Title: Saccharomyces cerevisiae YMR295C (Uncharacterized protein YMR295C)

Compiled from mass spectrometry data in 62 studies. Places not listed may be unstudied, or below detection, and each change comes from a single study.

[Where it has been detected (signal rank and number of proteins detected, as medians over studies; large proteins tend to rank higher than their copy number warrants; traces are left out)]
  colonies; rank 510 of 2500 (1 study)
  cultured cells; rank 1400 of 3300 (52 studies, middle half 910 to 1600)

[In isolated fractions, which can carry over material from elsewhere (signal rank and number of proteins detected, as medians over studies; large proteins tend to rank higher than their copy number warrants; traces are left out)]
  cultured cells, 12,000 g pellet; rank 390 of 3600 (1 study)
  cultured cells, 6,000 g pellet; rank 520 of 4000 (1 study)
  cultured cells, 24,000 g pellet; rank 530 of 3400 (1 study)
  cultured cells, 1,000 g pellet; rank 700 of 3900 (1 study)
  cultured cells, insoluble fraction; rank 770 of 3300 (1 study)
  cultured cells, soluble fraction; rank 720 of 2700 (1 study)
  cultured cells, nucleus; rank 810 of 3400 (1 study)
  cultured cells, 3,000 g pellet; rank 930 of 3900 (1 study)

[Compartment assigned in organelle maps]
  plasma membrane; yeast cells

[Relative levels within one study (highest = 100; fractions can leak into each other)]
  fractions of cultured cells: ER membranes, Rtn1 immunoisolation 100, crude membranes 69, carbonate-washed membranes 67, whole 31
  fractions of cultured cells: 12,000 g pellet 100, 6,000 g pellet 89, 1,000 g pellet 63, 24,000 g pellet 59, down to cytosol 1

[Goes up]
  42 °C for 60 min vs 25 °C, Hsf1-depleted Msn2/4-deleted cells, in Saccharomyces cerevisiae cells: 2.2× (n=3)
  Hsf1 depletion with Msn2/Msn4 deletion vs wild type, at 42 °C for 60 min, in Saccharomyces cerevisiae cells: 1.9× (n=3)
  42 °C for 30 min vs 25 °C, control strain, in Saccharomyces cerevisiae anchor-away strain cells: 2× (n=3)
  PMR1 deletion vs wild type, in Saccharomyces cerevisiae cells grown on synthetic minimal glucose medium for 24 h: 1.3× (n=3)

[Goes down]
  Zeocin vs untreated, in wild-type cells, in chromatin fraction of alpha-factor G1-arrested Saccharomyces cerevisiae cells: 1.5× (n=3)
  desiccated and rehydrated soluble fraction vs total lysate, in clarified lysate of Saccharomyces cerevisiae BY4742 cells from log-phase culture: 1.6× (n=3)
  ethanol vs glucose as carbon source, wild type, in Saccharomyces cerevisiae cells: 2.1× (n=4)

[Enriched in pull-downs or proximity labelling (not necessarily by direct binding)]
  eGFP-Atg8 pull-down vs untagged control, in anti-GFP pull-downs from rapamycin-treated Saccharomyces cerevisiae cells: 5.2× (n=4)
  Pwp2-GFP pull-down vs GFP alone, both with empty vector, in GFP-Trap pull-downs from baker's yeast cells: 2.1× (n=4)
  Utp18-GFP pull-down vs GFP alone, both with empty vector, in GFP-Trap pull-downs from baker's yeast cells: 2.9× (n=4)
  DestniID-Odc1 proximity labeling vs empty-vector control, in streptavidin pull-downs of desthiobiotin-labeled proteins from Saccharomyces cerevisiae cells: quantified only in DestniID-Odc1 (n=3)

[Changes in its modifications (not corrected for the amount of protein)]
  S11 phosphorylation (Q03559): starvation vs exponential growth, in Saccharomyces cerevisiae BY4741 cells: 26× lower (n=2)
  S14 phosphorylation (Q03559): 8 days of starvation vs exponential growth, both untreated, in Saccharomyces cerevisiae cells grown in SD medium: quantified only in exponential untreated (n=3)
  S14 phosphorylation (Q03559): heat shock vs exponential growth, both untreated, in Saccharomyces cerevisiae cells grown in SD medium: 11× lower (n=3)
  S14 phosphorylation (Q03559): starvation vs exponential growth, in Saccharomyces cerevisiae BY4741 cells: 28× lower (n=2)
  S23 phosphorylation (Q03559): PKA inhibitor vs untreated, in exponential growth, in Saccharomyces cerevisiae cells grown in SD medium: 2.2× lower (n=3)
  S23 phosphorylation (Q03559): 8 days of starvation vs exponential growth, both untreated, in Saccharomyces cerevisiae cells grown in SD medium: 19× lower (n=3)
  S23 phosphorylation (Q03559): heat shock vs exponential growth, both untreated, in Saccharomyces cerevisiae cells grown in SD medium: 3.6× lower (n=3)
  S23 phosphorylation (Q03559): starvation vs exponential growth, in Saccharomyces cerevisiae BY4741 cells: 3.1× lower (n=2)
  S28 phosphorylation (Q03559): rapamycin for 1 h vs untreated, in npr1 deletion cells, in Saccharomyces cerevisiae cells grown in synthetic dextrose complete medium: 1.7× higher (n=3)
  S41 phosphorylation (Q03559): nocodazole mitotic arrest (90 min) vs early S-phase (30 min) after release from G1, in W303 Saccharomyces cerevisiae cells synchronized in G1 with alpha factor and released: 1.4× higher (n=3)
  S74 phosphorylation (Q03559): starvation vs exponential growth, in Saccharomyces cerevisiae BY4741 cells: 48× lower (n=2)